# ANKFY1 Ankyrin repeat and FYVE domain containing 1, Sus scrofa

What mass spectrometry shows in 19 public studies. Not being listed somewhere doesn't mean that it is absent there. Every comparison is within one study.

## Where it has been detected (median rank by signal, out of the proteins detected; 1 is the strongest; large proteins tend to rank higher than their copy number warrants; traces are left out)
  cerebral cortex [rank 720 of 4600 (1 study)]
  lung [rank 810 of 4200 (2 studies, 220 to 1400)]
  caudate nucleus [rank 930 of 5100 (1 study)]
  kidney [rank 880 of 3300 (1 study)]
  endometrium [rank 1200 of 5100 (1 study)]
  anterior pituitary cells [rank 1500 of 6400 (1 study)]
  liver [rank 1500 of 5600 (1 study)]
  pituitary gland [rank 1700 of 6400 (1 study)]
  lung [rank 1600 of 4600 (1 study)]
  lung lower lobe [rank 1300 of 3200 (1 study)]
  lung upper lobe [rank 1300 of 2900 (1 study)]
  pancreatic ductal organoids [rank 2500 of 8300 (1 study)]
  airway leukocytes [rank 1400 of 2400 (1 study)]
  pancreas [rank 2300 of 6500 (2 studies, 1800 to 2800)]
  granulosa cells [rank 2000 of 4300 (1 study)]
  left atrium [rank 2300 of 5200 (1 study)]
  longissimus dorsi muscle [rank 2300 of 5100 (1 study)]
  right atrium [rank 2400 of 5200 (1 study)]
  peripheral blood mononuclear cells [rank 1800 of 2800 (1 study)]
  distal colon [rank 1900 of 3200 (1 study)]
  stomach pylorus [rank 1900 of 3000 (1 study)]
  left ventricle [rank 2700 of 5000 (1 study)]
  heart left ventricle [rank 2300 of 3500 (1 study)]
  right ventricle [rank 2900 of 5000 (1 study)]

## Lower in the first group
  6 months vs 0 months old, large-body Lijiang pigs [longissimus dorsi muscle of large-body Lijiang pigs]: 1.6x (n=3)